## Praf2 PRA1 family protein 2 in Mus musculus [Q9JIG8]

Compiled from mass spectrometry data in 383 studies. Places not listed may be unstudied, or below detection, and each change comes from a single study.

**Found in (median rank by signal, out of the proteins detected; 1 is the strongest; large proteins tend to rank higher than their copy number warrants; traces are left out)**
* tendon	#180 of 2300 (1 study)
* liver-recruited macrophages	#440 of 4600 (1 study)
* primary neurons	#630 of 9200 (1 study)
* superior mesenteric artery	#380 of 2400 (1 study)
* midbrain	#600 of 5100 (1 study)
* inhibitory forebrain neurons	#560 of 3800 (1 study)
* dentate gyrus	#570 of 3800 (2 studies, 480 to 660)
* tenocytes	#770 of 6200 (1 study)
* calvarial osteoblasts	#730 of 4800 (1 study)
* dorsal root ganglion	#1100 of 8800 (2 studies, 980 to 1200)
* mixed forebrain culture	#660 of 3300 (1 study)
* cerebellum	#900 of 6000 (5 studies, 640 to 1700)
* forebrain excitatory neurons	#820 of 4700 (1 study)
* GT1-7 cells	#850 of 4200 (1 study)
* retina	#920 of 4500 (10 studies, middle half 680 to 1200)
* embryonic cerebral cortex	#1100 of 6200 (2 studies, 1100 to 1200)
* hypothalamus	#1100 of 6000 (7 studies, 590 to 4400)
* hippocampal neurons	#1300 of 7300 (2 studies, 920 to 1600)
* cortical neurons	#1100 of 5200 (8 studies, middle half 810 to 2400)
* thoracic aorta	#1300 of 7900 (1 study)
* sciatic nerve	#1300 of 6400 (5 studies, 1100 to 2100)
* Neuro-2a cells	#1200 of 5200 (4 studies, 660 to 1600)
* cardiac outflow tract	#1300 of 6200 (1 study)
* cortex	#1300 of 5400 (2 studies, 510 to 2100)
* kidney glomerulus	#1700 of 8800 (1 study)
* embryonic fibroblasts	#1300 of 5500 (21 studies, middle half 930 to 1900)
* pulmonary artery smooth muscle cells	#850 of 2200 (1 study)
* MEF cells	#1300 of 5100 (1 study)
* KP-1 cells	#1100 of 3600 (1 study)
* cerebral cortex	#1500 of 6300 (7 studies, 860 to 3400)
* Purkinje cells	#990 of 2600 (1 study)
* C2C12 myotubes	#1200 of 3800 (3 studies, 1200 to 2100)
* circle of Willis	#1200 of 4000 (1 study)
* hippocampus	#1400 of 4800 (29 studies, middle half 1000 to 1800)
* corpus callosum	#1400 of 5100 (2 studies, 1200 to 1700)
* RAW264.7 cells	#1400 of 5300 (3 studies, 1200 to 2200)
* C2C12 cells	#1600 of 6100 (2 studies, 1400 to 1800)
* striatum	#1500 of 5400 (6 studies, 560 to 4200)
* nucleus accumbens	#1200 of 3600 (2 studies, 1100 to 1400)
* spinal cord	#1200 of 3400 (4 studies, 1000 to 1300)
* brain	#1600 of 5600 (33 studies, middle half 1200 to 2500)
* aorta	#1400 of 4400 (3 studies, 1000 to 2000)
* astrocytes	#1700 of 6200 (1 study)
* brainstem	#1500 of 5000 (2 studies)
* neural retina	#1700 of 6200 (2 studies, 1600 to 1800)
* spinal cord macrophages	#2000 of 8400 (1 study)
* olfactory bulb	#1300 of 3200 (2 studies, 680 to 1800)
* 3T3-L1 adipocytes	#1200 of 3000 (1 study)
* neuroblastoma tumor	#2100 of 8200 (2 studies, 1600 to 2500)
* dentate gyrus granule cell layer	#1400 of 3700 (1 study)
* lymph node fibroblastic reticular cells	#1200 of 2800 (1 study)
* ventral tegmental area	#1400 of 3200 (1 study)
* spinal cord stem cell cultures	#1800 of 4900 (1 study)
* KPK cells	#1500 of 3700 (1 study)
* neural stem cells	#2000 of 6500 (2 studies, 1500 to 2600)
* MIN6 cells	#2300 of 8300 (1 study)
* brain endothelial cells	#1700 of 4300 (5 studies, 1200 to 2000)
* glomerulus	#2000 of 6200 (4 studies, 920 to 2700)
* fibroblasts	#2100 of 6400 (2 studies)
* hippocampal CA pyramidal cell layer	#1600 of 3800 (1 study)
* NIH-3T3 cells	#1900 of 4900 (5 studies, 1700 to 3100)
* cardiomyocytes	#2000 of 5500 (1 study)
* Y1 cells	#1600 of 3400 (1 study)
* jejunum	#2400 of 7600 (2 studies, 2300 to 2500)
* primary myoblasts	#1900 of 5000 (2 studies, 1700 to 2100)
* bone marrow-derived dendritic cells	#1500 of 3200 (1 study)
* AML12 cells	#2100 of 5800 (2 studies, 1900 to 2300)
* cortical cultures	#1800 of 4200 (1 study)
* Paneth cells (Mus musculus with Salmonella enterica)	#1900 of 4600 (1 study)
* Paneth cells	#1900 of 4600 (1 study)
* pancreatic epithelial cells	#2100 of 5400 (1 study)
* muscle stem cells	#2200 of 5900 (2 studies, 1900 to 2500)
* cortical cultures (Mus musculus with Human alphaherpesvirus 1)	#1800 of 4100 (1 study)
* stomach	#2500 of 7700 (3 studies, 2200 to 3300)
* pancreatic cancer cells	#2500 of 7100 (1 study)
* embryonic stem cells	#2200 of 5700 (13 studies, middle half 1700 to 3600)
* granulosa cells	#1700 of 3200 (1 study)
* nucleus pulposus	#2000 of 4300 (1 study)
* small intestine epithelium	#2200 of 4900 (1 study)
* prefrontal cortex	#2200 of 5100 (3 studies, 1400 to 2400)
* cultured hippocampal neurons	#2100 of 4400 (1 study)
* Pfa1 embryonic fibroblasts	#1700 of 2800 (1 study)
* Th17 cells	#1800 of 3100 (1 study)
* frontal cortex	#2100 of 4200 (1 study)
* alveolar macrophages	#2100 of 4000 (1 study)
* intestinal epithelial cells	#2800 of 7300 (1 study)
* lens	#1800 of 3100 (2 studies)
* T cells	#2800 of 7400 (1 study)
* blastocyst	#2400 of 5200 (2 studies, 2200 to 2600)
* gonadal white adipocytes	#2900 of 7600 (1 study)
* colon	#3000 of 8200 (4 studies, 2300 to 3100)
* neocortex	#2400 of 5100 (1 study)
* lung	#3000 of 7900 (7 studies, 890 to 5900)
* proximal colon	#2600 of 5900 (1 study)
* pancreas	#2900 of 7400 (2 studies, 2700 to 3200)
* spinal cord neural stem cells	#2500 of 5400 (1 study)
* mIMCD3 cells	#2600 of 5500 (1 study)
* ileum	#2700 of 6100 (1 study)
* colon (Mus musculus with Citrobacter rodentium)	#2400 of 4700 (1 study)
* Pfa1 cells	#2200 of 4100 (1 study)
* cortico-hippocampal neurons	#2200 of 3800 (1 study)
* muscle	#2100 of 3500 (1 study)
* immortalized bone marrow-derived macrophages	#2800 of 6300 (1 study)
* skin fibroblasts	#2600 of 5400 (1 study)
* CLU177 cells	#2300 of 4100 (1 study)
* distal colon	#2800 of 6000 (1 study)
* NCU10K cells	#2200 of 3600 (1 study)
* IMG microglial cells	#3200 of 7700 (2 studies, 2500 to 3800)
* prostate	#2000 of 3100 (2 studies, 1900 to 2100)
* bone marrow-derived macrophages	#2900 of 6300 (6 studies, 2000 to 4600)
* BV-2 cells	#3300 of 8100 (1 study)
* late 1-cell embryo	#2700 of 5200 (2 studies, 2300 to 3000)
* embryo head	#3200 of 7400 (1 study)
* paw skin	#3100 of 6900 (2 studies, 2600 to 3600)
* anterior presomitic mesoderm	#3200 of 7500 (1 study)
* liver sinusoidal endothelial cells	#3000 of 6500 (1 study)
* γδT17 cells	#2900 of 6100 (1 study)
* intestine	#3300 of 7800 (2 studies, 2900 to 3700)
* microglia	#3000 of 6300 (7 studies, 830 to 5200)
* peritoneal macrophages	#3100 of 6800 (1 study)
* testis	#3200 of 7200 (1 study)
* thalamus	#3600 of 8800 (1 study)
* mesangial cells	#2300 of 3500 (1 study)
* mast cells	#3100 of 6600 (1 study)
* natural killer cells	#2600 of 4600 (2 studies, 2200 to 3100)
* J774A.1 cells	#3000 of 5900 (1 study)
* MII oocytes	#2800 of 5200 (2 studies)
* cultured microglia	#3300 of 7000 (1 study)
* kidney tubules	#3200 of 6600 (1 study)
* glomeruli	#3900 of 9700 (1 study)
* somites	#3400 of 7500 (1 study)
* adipose tissue	#3200 of 6500 (1 study)
* cortical neurons (Mus musculus with West Nile virus)	#2800 of 4800 (1 study)
* bEnd.3 cells	#2900 of 5300 (2 studies, 2600 to 3300)
* kidney	#3500 of 7400 (5 studies, 1600 to 5700)
* colon epithelial cells	#2800 of 4700 (3 studies, 2700 to 3900)
* peritoneal mast cells	#2800 of 4700 (1 study)
* forepaw	#2400 of 3500 (1 study)
* gastric epithelial cells	#2700 of 4400 (1 study)
* marginal zone B cells	#2900 of 4900 (1 study)
* splenic marginal zone B cells	#2900 of 4900 (1 study)
* brown adipose tissue	#3200 of 6000 (5 studies, 2800 to 3600)
* CD4+ T cells	#3500 of 7100 (5 studies, 3000 to 4700)
* pancreatic islets	#3500 of 7200 (4 studies, 2200 to 4300)
* small cell lung cancer cells	#3200 of 5700 (1 study)
* visceral adipose tissue	#3900 of 8700 (1 study)
* colon epithelium (Mus musculus with Citrobacter rodentium)	#3400 of 6300 (1 study)
* heart	#3100 of 5200 (4 studies, 2300 to 3500)
* subcutaneous white adipose tissue	#3600 of 7100 (2 studies, 3400 to 3800)
* large intestine	#3700 of 7300 (1 study)
* glomerular endothelial cells	#2800 of 4000 (1 study)
* blood myeloid cells	#3400 of 6000 (1 study)
* skeletal muscle	#3800 of 7500 (2 studies, 2700 to 4900)
* embryo	#3200 of 5400 (2 studies, 3100 to 3300)
* lung tumor	#3100 of 5000 (2 studies, 2700 to 3500)
* MutuDC cells	#3200 of 5200 (1 study)
* posterior presomitic mesoderm	#3900 of 7400 (1 study)
* thymus	#4100 of 7900 (2 studies, 2900 to 5200)
* pericytes	#3200 of 5000 (1 study)
* subcutaneous adipose tissue	#4300 of 8700 (1 study)
* left ventricle	#3300 of 5100 (2 studies, 2900 to 3800)
* head	#3600 of 5800 (1 study)
* spleen	#4200 of 8100 (7 studies, 2300 to 5300)
* CD8+ T cells	#3900 of 6700 (9 studies, middle half 3000 to 4300)
* BMA3.1A7 cells	#3500 of 5500 (1 study)
* cytotoxic T cells	#3900 of 6800 (2 studies, 3700 to 4000)
* ovary	#3900 of 6900 (2 studies, 3800 to 4100)
* immortalized macrophages	#3300 of 4900 (1 study)
* ML-1 cells	#4000 of 7000 (1 study)
* B cells	#4000 of 7000 (2 studies, 3900 to 4100)
* small intestine	#4000 of 6900 (1 study)
* gastruloids	#3500 of 5000 (1 study)
* B16-F10 cells	#4200 of 7400 (1 study)
* podocytes	#4300 of 7400 (1 study)
* activated B cells	#4400 of 7800 (2 studies, 3700 to 5100)
* gonadal adipose tissue	#4000 of 6400 (1 study)
* liver	#4400 of 7200 (10 studies, middle half 3600 to 5300)
* CGR8 cells	#4100 of 6000 (1 study)
* hippocampal graft (Homo sapiens with Mus musculus)	#5300 of 7600 (1 study)

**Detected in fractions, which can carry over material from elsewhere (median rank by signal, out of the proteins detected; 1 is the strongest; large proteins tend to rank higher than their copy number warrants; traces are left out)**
* mesothelial cells, cytosol	#28 of 2600 (1 study)
* mesothelial cells, membranes	#740 of 6000 (1 study)
* GT1-7 cells, light organelle pellet	#590 of 3500 (1 study)
* hepatic stellate cells, membranes	#650 of 3900 (1 study)
* small intestinal epithelial cells, membranes	#910 of 6400 (1 study)
* brain, extracellular vesicles	#790 of 3700 (1 study)
* hippocampus, synaptosomes	#720 of 3100 (5 studies, 590 to 1700)
* brain and spinal cord, myelin	#880 of 4400 (1 study)
* stem cells, chromatin	#950 of 4300 (1 study)
* inferior colliculus, synaptosome-enriched P2 fraction	#1100 of 4700 (1 study)
* GT1-7 cells, mitochondria	#920 of 3400 (1 study)
* retina, membranes	#1100 of 4200 (1 study)
* cortical neuron neurites, neurites	#1200 of 4500 (1 study)
* cerebral cortex, synaptosomes	#1600 of 8100 (1 study)
* striatum, synaptosomes	#1600 of 7800 (1 study)
* cortical neuron soma, soma	#1500 of 5800 (1 study)
* bone marrow, membranes	#2000 of 8500 (1 study)
* C2C12 cells, cytoplasm	#1900 of 6900 (1 study)
* hippocampus, cytosol	#2000 of 7800 (1 study)
* cerebral cortex, cytosol	#2200 of 8200 (1 study)

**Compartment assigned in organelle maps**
* endoplasmic reticulum (UniProt gives endosome membrane)	cortical neurons, primary neurons
* endoplasmic reticulum and golgi apparatus (UniProt gives endosome membrane)	E14TG2a cells

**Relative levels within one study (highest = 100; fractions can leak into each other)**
* brain 100, kidney 24, liver 19
* brain 100, stomach 27, lung 20, subcutaneous white adipose tissue 16, down to bone marrow 8
* dorsal root ganglion 100, dorsal spinal cord 82, sciatic nerve 54, paw skin 16
* fractions of 4T1 cells: 2800 g pellet 100, large extracellular vesicles 37, blebbisomes 18, small extracellular vesicles 9

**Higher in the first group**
* Lactobacillus reuteri lysate vs untreated, day 8 of differentiation, in 3T3-L1 adipocytes differentiated in culture: 1.9-fold (n=4)
* Myc knockout vs control, in splenic follicular B cells from mice, sorted and activated in culture with anti-IgM and IL-4 for 24 h: 1.5-fold (n=3)
* Compound 27 Elovl1 inhibitor (7 days) vs vehicle, in membrane fraction of bone marrow cells from INR leukemic mice co-cultured with bone marrow endothelial cells: 2.4-fold (n=3)
* sorafenib vs DMSO, in C2C12 mouse myotubes: 2.1-fold (n=3)
* CD3/CD28 activation for 48 h vs non-stimulated, empty vector, in primary CD4+ T cells from mice transduced with an empty vector: 1.9-fold (n=4)
* CYLD-deficient vs wild-type, day 3 of reprogramming, in mouse embryonic fibroblasts and early iPSC colonies during reprogramming with Yamanaka factors: 1.6-fold (n=3)
* Lonp1 siRNA knockdown (48 h) vs non-targeting siRNA, in immortalized mouse embryonic fibroblasts: 1.5-fold (n=3)
* 4 weeks high-fat diet then 4 weeks chow vs 8 weeks regular chow, in epididymal visceral white adipose tissue of mice: 3.8-fold (n=5)
* medium from Atg7 knockout adipocytes vs medium from wild type adipocytes, both on high-fat diet, in medium conditioned for 24 h by gonadal white adipose tissue adipocytes from high-fat-diet-fed mice: 2.1-fold (n=4)
* hepatocyte Tsc1 knockout with RagA GTP vs wild type, in livers of adult female mice after 24 h fasting: 1.3-fold (n=4)
* hepatocyte-specific Atg7 knockout vs control, in cytoplasmic fraction of livers from 3-month-old C57BL/6 mice: 2.8-fold
* IgE, IL-4 and IL-33 vs untreated, in cultured primary mouse mast cells: 1.7-fold (n=4)
* E15.5 vs E14, in neocortex lysate of CD-1 mice: 2.1-fold (n=3)

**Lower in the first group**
* anti-IgM + IL-4 (40 h) vs naive, in B cells purified from lymph nodes of adult C57BL/6 mice: 2.2-fold (n=3)
* DSS colitis day 10 vs healthy, in decellularized extracellular matrix of colon from mice: 5-fold (n=5)
* epiblast-like cells (48 h differentiation) vs naive embryonic stem cells, both wild type, in epiblast-like cells differentiated for 48 h from mouse J1 embryonic stem cells vs naive mouse J1 embryonic stem cells cultured in 2i/LIF: 3.5-fold (n=3)
* RDEB vs wild type, 3-4 weeks old, in forepaws of mice: 2-fold (n=3)
* 48 h vs 0 h, in mouse embryonic stem cell-derived gastruloids: 2.2-fold (n=3)
* 72 h vs 0 h, in mouse embryonic stem cell-derived gastruloids: 2.1-fold (n=3)
* 96 h vs 0 h, in mouse embryonic stem cell-derived gastruloids: 1.7-fold (n=3)
* 120 h vs 0 h, in mouse embryonic stem cell-derived gastruloids: 2.6-fold (n=3)
* Slc6a6 (TauT) knockout vs wild type, in Lin-negative leukemia stem cells sorted from spleens of leukemic mice: 1.6-fold (n=5)
* p62 T352A knock-in vs p62 wild type, both with hepatocyte Atg7 knockout, in cytoplasmic fraction of livers from 3-month-old C57BL/6 mice: 3-fold
* valinomycin vs vehicle, in mouse NIH-3T3 fibroblasts: quantified only in DMSO control (n=3)
* imiquimod with vehicle gel vs vehicle gel only, in back skin of adult mice: 1.6-fold (n=6)
* smooth muscle-specific LRP1 knockout vs wild type, in superior mesenteric artery of 14-week-old mice: 1.9-fold (n=4)

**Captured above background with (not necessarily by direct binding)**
* astrocyte TurboID endfoot pull-down vs tdTomato control pull-down, both PBS-injected, in streptavidin pull-downs of biotinylated proteins from isolated cortical blood vessels of adult mice with astrocyte-specific AAV expression: 2.9-fold (n=3)
* astrocyte TurboID endfoot pull-down vs tdTomato control pull-down, both LPS-injected, in streptavidin pull-downs of biotinylated proteins from isolated cortical blood vessels of adult mice with astrocyte-specific AAV expression: 3.3-fold (n=3)
* UV cross-linked vs non-cross-linked, wild type, in RNA-bound peptides from brain cells of 12-week-old wild-type and R6/2 Huntington's disease model mice: 8.6-fold (n=5)
* Advillin-Cre TurboID vs Cre-negative control, both given biotin water, in streptavidin pull-downs from L3-L5 dorsal root ganglia of adult mice fed biotin water: quantified only in TurboID neurons (n=8)
* Advillin-Cre TurboID vs Cre-negative control, both given biotin water, in streptavidin pull-downs from plantar paw skin of adult mice fed biotin water: quantified only in TurboID peripheral terminals (n=9)
* B2 SINE 5' fragment RNA pull-down vs biotin-only pull-down, in sciatic nerve axoplasm of mice, pulled down with biotinylated RNA: 3-fold (n=3)
* B2 SINE 3' fragment RNA pull-down vs biotin-only pull-down, in sciatic nerve axoplasm of mice, pulled down with biotinylated RNA: 2.4-fold (n=3)

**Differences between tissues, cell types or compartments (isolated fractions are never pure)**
* brain capillary fraction vs whole brain lysate, in Mus musculus: 1.5-fold lower (n=4)
* GFP-positive interneurons vs GFP-negative cells, both from sham mice, in Mus musculus: 3.7-fold higher (n=6)
* GFP-positive interneurons vs GFP-negative cells, both sham, in Mus musculus: 2-fold higher (n=6)
* kidney vs brain, in Mus musculus: 4.2-fold lower (n=2)
* liver vs brain, in Mus musculus: 5.4-fold lower (n=2)